**TG 20:1_18:1_22:4**

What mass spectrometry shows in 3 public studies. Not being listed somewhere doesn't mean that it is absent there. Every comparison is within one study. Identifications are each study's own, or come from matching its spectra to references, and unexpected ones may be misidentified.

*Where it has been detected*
  A375 cells (Homo sapiens) | 1 study
  MIA PaCa-2 cells (Homo sapiens) | 1 study
  liver (Mus musculus) | 1 study

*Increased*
  liver of chow-fed mice; hepatocyte-specific Fitm2 knockout vs floxed control: 3.1x (n=5)